LOC100789860, Protein transport protein SEC23, Glycine max

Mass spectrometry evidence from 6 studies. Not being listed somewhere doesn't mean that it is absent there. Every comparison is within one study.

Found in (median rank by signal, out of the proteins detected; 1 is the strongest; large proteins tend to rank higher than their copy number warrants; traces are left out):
radicle: no. 460 of 3100 (1 study)
tofu: no. 420 of 1300 (1 study)
seed: no. 770 of 3500 (1 study)
root: no. 1300 of 5500 (1 study)
miso (microbial community with Glycine max): no. 700 of 1200 (1 study)
alternative protein food: no. 1700 of 4300 (1 study)
leaf: no. 3400 of 7200 (1 study)